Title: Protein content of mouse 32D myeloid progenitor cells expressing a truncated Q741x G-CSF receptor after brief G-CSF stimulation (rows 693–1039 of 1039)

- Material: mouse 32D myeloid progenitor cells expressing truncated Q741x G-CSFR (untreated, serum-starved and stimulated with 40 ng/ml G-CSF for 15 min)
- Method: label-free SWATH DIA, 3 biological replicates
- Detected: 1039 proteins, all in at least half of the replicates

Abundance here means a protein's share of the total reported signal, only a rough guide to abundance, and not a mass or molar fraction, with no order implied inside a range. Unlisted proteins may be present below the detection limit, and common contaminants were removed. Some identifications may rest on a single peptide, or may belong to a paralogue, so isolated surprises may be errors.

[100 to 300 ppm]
symbol,protein
Abce1,ATP-binding cassette sub-family E member 1
Abcf1,ATP-binding cassette sub-family F member 1
Acadm,"Medium-chain specific acyl-CoA dehydrogenase, mitochondrial"
Actn4,Alpha-actinin-4
Adam10,Disintegrin and metalloproteinase domain-containing protein 10
Adk,Adenosine kinase
Aimp1,Aminoacyl tRNA synthase complex-interacting multifunctional protein 1
Aimp2,Aminoacyl tRNA synthase complex-interacting multifunctional protein 2
Akr1b1,Aldo-keto reductase family 1 member B1
Aldh1a1,Aldehyde dehydrogenase 1A1
Aldh3a2,Aldehyde dehydrogenase family 3 member A2
Anp32e,Acidic leucine-rich nuclear phosphoprotein 32 family member E
Atp5f1c,"ATP synthase F(1) complex subunit gamma, mitochondrial"
Atxn10,Ataxin-10
Blvrb,Flavin reductase (NADPH)
Casp6,Caspase-6
Cdc37,Hsp90 co-chaperone Cdc37
Celf1,CUGBP Elav-like family member 1
Chchd3,MICOS complex subunit Mic19
Chordc1,Cysteine and histidine-rich domain-containing protein 1
Cisd1,CDGSH iron-sulfur domain-containing protein 1
Clybl,"Citramalyl-CoA lyase, mitochondrial"
Cmas,N-acylneuraminate cytidylyltransferase
Cnn3,Calponin-3
Cnot1,CCR4-NOT transcription complex subunit 1
Colgalt1,Procollagen galactosyltransferase 1
Cops4,COP9 signalosome complex subunit 4
Cox6c,Cytochrome c oxidase subunit 6C
Cpne1,Copine-1
Cpne2,Copine-2
Cpsf6,Cleavage and polyadenylation specificity factor subunit 6
Csde1,Cold shock domain-containing protein E1
Csk,Tyrosine-protein kinase CSK
Ctnnbl1,Beta-catenin-like protein 1
Cyfip1,Cytoplasmic FMR1-interacting protein 1
Decr1,"2,4-dienoyl-CoA reductase [(3E)-enoyl-CoA-producing], mitochondrial"
Dlat,"Dihydrolipoyllysine-residue acetyltransferase component of pyruvate dehydrogenase complex, mitochondrial"
Eif3j2,Eukaryotic translation initiation factor 3 subunit J-B
Eif4b,Eukaryotic translation initiation factor 4B
Erp44,Endoplasmic reticulum resident protein 44
Fam162a,Protein FAM162A
Fdps,Farnesyl pyrophosphate synthase
Fis1,Mitochondrial fission 1 protein
Fkbp1a,Peptidyl-prolyl cis-trans isomerase FKBP1A
Fnbp1,Formin-binding protein 1
Fxr1,RNA-binding protein FXR1
Gcn1,Stalled ribosome sensor GCN1
Gda,Guanine deaminase
Glg1,Golgi apparatus protein 1
Gmds,"GDP-mannose 4,6 dehydratase"
Gnb1,Guanine nucleotide-binding protein G(I)/G(S)/G(T) subunit beta-1
Got2,"Aspartate aminotransferase, mitochondrial"
Gstp1,Glutathione S-transferase P 1
H1-0,Histone H1.0
Hars1,"Histidine--tRNA ligase, cytoplasmic"
Hint2,Adenosine 5'-monophosphoramidase HINT2
Hmgcs1,"Hydroxymethylglutaryl-CoA synthase, cytoplasmic"
Hnrnpa0,Heterogeneous nuclear ribonucleoprotein A0
Hnrnph2,Heterogeneous nuclear ribonucleoprotein H2
Hnrnpl,Heterogeneous nuclear ribonucleoprotein L
Hnrnpul2,Heterogeneous nuclear ribonucleoprotein U-like protein 2
Hsd17b12,Very-long-chain 3-oxoacyl-CoA reductase
Isoc1,Isochorismatase domain-containing protein 1
Kdm1a,Lysine-specific histone demethylase 1A
Kif2a,Kinesin-like protein KIF2A
Lamp1,Lysosome-associated membrane glycoprotein 1
Lmna,Prelamin-A/C
Lnpep,Leucyl-cystinyl aminopeptidase
Me2,"NAD-dependent malic enzyme, mitochondrial"
Metap2,Methionine aminopeptidase 2
Mif,Macrophage migration inhibitory factor
Mob1a,MOB kinase activator 1A
Mta1,Metastasis-associated protein MTA1
Mtco2,Cytochrome c oxidase subunit 2
Mtdh,Protein LYRIC
Nap1l4,Nucleosome assembly protein 1-like 4
Naxe,NAD(P)H-hydrate epimerase
Ndufa12,NADH dehydrogenase [ubiquinone] 1 alpha subcomplex subunit 12
Ndufv2,"NADH dehydrogenase [ubiquinone] flavoprotein 2, mitochondrial"
Nedd4,E3 ubiquitin-protein ligase NEDD4
Nnt,"NAD(P) transhydrogenase, mitochondrial"
Nomo1,BOS complex subunit NOMO1
Nop2,28S rRNA (cytosine-C(5))-methyltransferase
Nop58,Nucleolar protein 58
Nrdc,Nardilysin
Nt5c3a,Cytosolic 5'-nucleotidase 3A
Nup155,Nuclear pore complex protein Nup155
Nup93,Nuclear pore complex protein Nup93
Opa1,"Dynamin-like GTPase OPA1, mitochondrial"
Ostf1,Osteoclast-stimulating factor 1
Pafah2,"Platelet-activating factor acetylhydrolase 2, cytoplasmic"
Pcyox1l,Prenylcysteine oxidase 1-like
Pdap1,28 kDa heat- and acid-stable phosphoprotein
Pdcd10,Programmed cell death protein 10
Pdcd5,Programmed cell death protein 5
Pfkl,"ATP-dependent 6-phosphofructokinase, liver type"
Pfn1,Profilin-1
Plek,Pleckstrin
Plrg1,Pleiotropic regulator 1
Prpsap1,Phosphoribosyl pyrophosphate synthase-associated protein 1
Psmd7,26S proteasome non-ATPase regulatory subunit 7
Psmg4,Proteasome assembly chaperone 4
Ptbp3,Polypyrimidine tract-binding protein 3
Ptpn2,Tyrosine-protein phosphatase non-receptor type 2
Rab21,Ras-related protein Rab-21
Rab27a,Ras-related protein Rab-27A
Rbm14,RNA-binding protein 14
Rbm25,RNA-binding protein 25
Rdh11,Retinol dehydrogenase 11
Rpn2,Dolichyl-diphosphooligosaccharide--protein glycosyltransferase subunit 2
Rps16,Small ribosomal subunit protein uS9
Rps24,Small ribosomal subunit protein eS24
Rrbp1,Ribosome-binding protein 1
Rsl1d1,Ribosomal L1 domain-containing protein 1
Scaf8,SR-related and CTD-associated factor 8
Scamp3,Secretory carrier-associated membrane protein 3
Sdf2l1,Stromal cell-derived factor 2-like protein 1
Sec23b,Protein transport protein Sec23B
Sec61b,Protein transport protein Sec61 subunit beta
Septin2,Septin-2
Sf3a1,Splicing factor 3A subunit 1
Slc1a5,Neutral amino acid transporter B(0)
Slc2a1,"Solute carrier family 2, facilitated glucose transporter member 1"
Smarcd2,SWI/SNF-related matrix-associated actin-dependent regulator of chromatin subfamily D member 2
Smarce1,SWI/SNF-related matrix-associated actin-dependent regulator of chromatin subfamily E member 1
Smu1,WD40 repeat-containing protein SMU1
Snu13,NHP2-like protein 1
Snx6,Sorting nexin-6
Sod2,"Superoxide dismutase [Mn], mitochondrial"
Ssr4,Translocon-associated protein subunit delta
Ssu72,RNA polymerase II subunit A C-terminal domain phosphatase SSU72
Strap,Serine-threonine kinase receptor-associated protein
Stxbp5,Syntaxin-binding protein 5
Thop1,Thimet oligopeptidase
Tm9sf3,Transmembrane 9 superfamily member 3
Tmed9,Transmembrane emp24 domain-containing protein 9
Tmod3,Tropomodulin-3
Tmx1,Thioredoxin-related transmembrane protein 1
Tomm40,Mitochondrial import receptor subunit TOM40 homolog
Top1,DNA topoisomerase 1
Tpd52,Tumor protein D52
Tpp2,Tripeptidyl-peptidase 2
Ube2v2,Ubiquitin-conjugating enzyme E2 variant 2
Ubxn1,UBX domain-containing protein 1
Usp9x,Ubiquitin carboxyl-terminal hydrolase 9X
Wdr1,WD repeat-containing protein 1
Xpo5,Exportin-5
Ywhab,14-3-3 protein beta/alpha
Zbtb8os,Protein archease

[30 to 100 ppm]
gene,description
Abcb7,"Iron-sulfur clusters transporter ABCB7, mitochondrial"
Abcd3,ATP-binding cassette sub-family D member 3
Acadl,"Long-chain specific acyl-CoA dehydrogenase, mitochondrial"
Acads,"Short-chain specific acyl-CoA dehydrogenase, mitochondrial"
Add3,Gamma-adducin
Adss1,Adenylosuccinate synthetase isozyme 1
Ahcyl1,S-adenosylhomocysteine hydrolase-like protein 1
Akr1a1,Aldo-keto reductase family 1 member A1
Ap1s1,AP-1 complex subunit sigma-1A
Ap2b1,AP-2 complex subunit beta
Ap2m1,AP-2 complex subunit mu
Apex1,DNA repair nuclease/redox regulator APEX1
Arhgap45,Rho GTPase-activating protein 45
Arpc3,Actin-related protein 2/3 complex subunit 3
Asah1,Acid ceramidase
Asns,Asparagine synthetase [glutamine-hydrolyzing]
Atp5f1d,"ATP synthase F(1) complex subunit delta, mitochondrial"
Bax,Apoptosis regulator BAX
Bin2,Bridging integrator 2
Capn2,Calpain-2 catalytic subunit
Capns1,Calpain small subunit 1
Cars1,"Cysteine--tRNA ligase, cytoplasmic"
Cat,Catalase
Ccs,Copper chaperone for superoxide dismutase
Cdc23,Cell division cycle protein 23 homolog
Cdk4,Cyclin-dependent kinase 4
Ces2c,Acylcarnitine hydrolase
Ckap5,Cytoskeleton-associated protein 5
Comtd1,Catechol O-methyltransferase domain-containing protein 1
Coq9,"Ubiquinone biosynthesis protein COQ9, mitochondrial"
Cox6b1,Cytochrome c oxidase subunit 6B1
Cse1l,Exportin-2
Csnk2b,Casein kinase II subunit beta
Ddx18,ATP-dependent RNA helicase DDX18
Dhrs1,Dehydrogenase/reductase SDR family member 1
Diaph1,Protein diaphanous homolog 1
Dnmt1,DNA (cytosine-5)-methyltransferase 1
Dnph1,5-hydroxymethyl-dUMP N-hydrolase
Dpp3,Dipeptidyl peptidase 3
Dync1li1,Cytoplasmic dynein 1 light intermediate chain 1
Eci1,"Enoyl-CoA delta isomerase 1, mitochondrial"
Ehd1,EH domain-containing protein 1
Epb41,Protein 4.1
Esd,S-formylglutathione hydrolase
Ewsr1,RNA-binding protein EWS
Exosc9,Exosome complex component RRP45
Fabp5,Fatty acid-binding protein 5
Fdxr,"NADPH:adrenodoxin oxidoreductase, mitochondrial"
Fus,RNA-binding protein FUS
Gaa,Lysosomal alpha-glucosidase
Gclm,Glutamate--cysteine ligase regulatory subunit
Get3,ATPase GET3
Glrx5,"Glutaredoxin-related protein 5, mitochondrial"
Gmps,GMP synthase [glutamine-hydrolyzing]
Gnpnat1,Glucosamine 6-phosphate N-acetyltransferase
Golt1b,Vesicle transport protein GOT1B
Hibch,"3-hydroxyisobutyryl-CoA hydrolase, mitochondrial"
Hk2,Hexokinase-2
Hm13,Signal peptide peptidase
Hnrnpa3,Heterogeneous nuclear ribonucleoprotein A3
Hnrnpf,Heterogeneous nuclear ribonucleoprotein F
Hnrnpm,Heterogeneous nuclear ribonucleoprotein M
Ipo7,Importin-7
Isyna1,Inositol-3-phosphate synthase 1
Itga4,Integrin alpha-4
Lig1,DNA ligase 1
Lmnb1,Lamin-B1
Lmnb2,Lamin-B2
Lsm2,U6 snRNA-associated Sm-like protein LSm2
Mapk1,Mitogen-activated protein kinase 1
Mars1,"Methionine--tRNA ligase, cytoplasmic"
Matr3,Matrin-3
Mogs,Mannosyl-oligosaccharide glucosidase
Mpc2,Mitochondrial pyruvate carrier 2
Mrps30,Large ribosomal subunit protein mL65
Mrto4,mRNA turnover protein 4 homolog
Msh6,DNA mismatch repair protein Msh6
Msmo1,Methylsterol monooxygenase 1
Nadk2,"NAD kinase 2, mitochondrial"
Napa,Alpha-soluble NSF attachment protein
Ndufb4,NADH dehydrogenase [ubiquinone] 1 beta subcomplex subunit 4
Ndufv1,"NADH dehydrogenase [ubiquinone] flavoprotein 1, mitochondrial"
Nherf1,Na(+)/H(+) exchange regulatory cofactor NHE-RF1
Nif3l1,NIF3-like protein 1
Npm1,Nucleophosmin
Nras,GTPase NRas
Nudt21,Cleavage and polyadenylation specificity factor subunit 5
Nup160,Nuclear pore complex protein Nup160
Nup54,Nuclear pore complex protein Nup54
Oat,"Ornithine aminotransferase, mitochondrial"
Oga,Protein O-GlcNAcase
Osbp,Oxysterol-binding protein 1
Pds5a,Sister chromatid cohesion protein PDS5 homolog A
Pigk,GPI-anchor transamidase
Pld4,5'-3' exonuclease PLD4
Pmpcb,Mitochondrial-processing peptidase subunit beta
Ppp2r2a,Serine/threonine-protein phosphatase 2A 55 kDa regulatory subunit B alpha isoform
Prps1,Ribose-phosphate pyrophosphokinase 1
Psmc5,26S proteasome regulatory subunit 8
Ptprcap,Protein tyrosine phosphatase receptor type C-associated protein
Pycr3,Pyrroline-5-carboxylate reductase 3
Rab38,Ras-related protein Rab-38
Rac1,Ras-related C3 botulinum toxin substrate 1
Rbbp7,Histone-binding protein RBBP7
Rcc1,Regulator of chromosome condensation
Rnpep,Aminopeptidase B
Rpa1,Replication protein A 70 kDa DNA-binding subunit
Rpl10,Large ribosomal subunit protein uL16
Rpl31,Large ribosomal subunit protein eL31
Rpl35,Large ribosomal subunit protein uL29
Rpl37a,Large ribosomal subunit protein eL43
Rprd1b,Regulation of nuclear pre-mRNA domain-containing protein 1B
Rps17,Small ribosomal subunit protein eS17
Rrm2,Ribonucleoside-diphosphate reductase subunit M2
RTRAF,"RNA transcription, translation and transport factor protein"
Sec61a1,Protein transport protein Sec61 subunit alpha isoform 1
Sf3a3,Splicing factor 3A subunit 3
Skp1,S-phase kinase-associated protein 1
Smarca5,SWI/SNF-related matrix-associated actin-dependent regulator of chromatin subfamily A member 5
Smc4,Structural maintenance of chromosomes protein 4
Smchd1,Structural maintenance of chromosomes flexible hinge domain-containing protein 1
Snrpe,Small nuclear ribonucleoprotein E
Sord,Sorbitol dehydrogenase
Spr,Sepiapterin reductase
Sri,Sorcin
Srp19,Signal recognition particle 19 kDa protein
Stat3,Signal transducer and activator of transcription 3
Suclg1,"Succinate--CoA ligase [ADP/GDP-forming] subunit alpha, mitochondrial"
Tapbp,Tapasin
Tbl1xr1,F-box-like/WD repeat-containing protein TBL1XR1
Tcea1,Transcription elongation factor A protein 1
Thoc2,THO complex subunit 2
Tnfaip8,Tumor necrosis factor alpha-induced protein 8
Trip13,Pachytene checkpoint protein 2 homolog
Twf2,Twinfilin-2
Txnl1,Thioredoxin-like protein 1
Uba3,NEDD8-activating enzyme E1 catalytic subunit
Ubap2l,Ubiquitin-associated protein 2-like
Ubr4,E3 ubiquitin-protein ligase UBR4
Uqcrh,"Cytochrome b-c1 complex subunit 6, mitochondrial"
Uso1,General vesicular transport factor p115
Usp10,Ubiquitin carboxyl-terminal hydrolase 10
Usp14,Ubiquitin carboxyl-terminal hydrolase 14
Usp39,Ubiquitin carboxyl-terminal hydrolase 39
Vkorc1l1,Vitamin K epoxide reductase complex subunit 1-like protein 1
Wdr12,Ribosome biogenesis protein WDR12
Ywhaq,14-3-3 protein theta

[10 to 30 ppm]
gene,description
Alyref,THO complex subunit 4
Apool,MICOS complex subunit Mic27
Cnbp,CCHC-type zinc finger nucleic acid binding protein
Ctps1,CTP synthase 1
Cyp11a1,"Cholesterol side-chain cleavage enzyme, mitochondrial"
Dtymk,Thymidylate kinase
Eif5b,Eukaryotic translation initiation factor 5B
Emilin2,EMILIN-2
Gabpa,GA-binding protein alpha chain
Hcls1,Hematopoietic lineage cell-specific protein
Heatr3,HEAT repeat-containing protein 3
Hmbs,Porphobilinogen deaminase
Impa2,Inositol monophosphatase 2
Kpna4,Importin subunit alpha-3
Lgals3,Galectin-3
Lrrc40,Leucine-rich repeat-containing protein 40
Mia3,Transport and Golgi organization protein 1 homolog
Msh2,DNA mismatch repair protein Msh2
Mvp,Major vault protein
Nbeal2,Neurobeachin-like protein 2
Ndrg1,Protein NDRG1
Nme2,Nucleoside diphosphate kinase B
Nsun2,RNA cytosine C(5)-methyltransferase NSUN2
Nudc,Nuclear migration protein nudC
Pdxk,Pyridoxal kinase
Pecam1,Platelet endothelial cell adhesion molecule
Plpbp,Pyridoxal phosphate homeostasis protein
Ppid,Peptidyl-prolyl cis-trans isomerase D
Prpf19,Pre-mRNA-processing factor 19
Prps2,Ribose-phosphate pyrophosphokinase 2
Psme3,Proteasome activator complex subunit 3
Rab8a,Ras-related protein Rab-8A
Raver1,Ribonucleoprotein PTB-binding 1
Rexo2,"Oligoribonuclease, mitochondrial"
Rps15,Small ribosomal subunit protein uS19
Rps27,Small ribosomal subunit protein eS27
Sec23a,Protein transport protein Sec23A
Slc16a1,Monocarboxylate transporter 1
Taldo1,Transaldolase
Txndc5,Thioredoxin domain-containing protein 5
Vps13c,Intermembrane lipid transfer protein VPS13C

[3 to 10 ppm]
gene,description
Eif2a,Eukaryotic translation initiation factor 2A
H1-4,Histone H1.4
Ipo4,Importin-4
Nup85,Nuclear pore complex protein Nup85
Pmpca,Mitochondrial-processing peptidase subunit alpha
Rab10,Ras-related protein Rab-10
Rpl28,Large ribosomal subunit protein eL28
Sars2,"Serine--tRNA ligase, mitochondrial"
Stx4,Syntaxin-4
Unc13d,Protein unc-13 homolog D